thymosin beta-12 (XP_017290006.1) in Kryptolebias marmoratus

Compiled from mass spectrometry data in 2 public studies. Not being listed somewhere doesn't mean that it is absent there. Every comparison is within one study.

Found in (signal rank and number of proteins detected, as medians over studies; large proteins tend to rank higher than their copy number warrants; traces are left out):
forebrain	#44 of 1200 (1 study)
gonad	#69 of 370 (1 study)
brain	#120 of 810 (1 study)
liver	#240 of 800 (1 study)